**Drosophila melanogaster BcDNA:RH31685 FI20128p1 [Q8INF8]**

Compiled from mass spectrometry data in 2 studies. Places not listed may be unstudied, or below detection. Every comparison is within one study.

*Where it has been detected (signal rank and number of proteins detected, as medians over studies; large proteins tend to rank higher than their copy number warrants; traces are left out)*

* larva | #2600 of 5000 (1 study)
* prepupa | #3500 of 6900 (1 study)

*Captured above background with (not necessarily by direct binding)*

* streptavidin pull-downs of biotinylated proteins from flies with pan-neuronal expression of TurboID-Rab2 | active TurboID-Rab2 Q65L vs inactive TurboID-Rab2 S20N | 2.1-fold (n=4)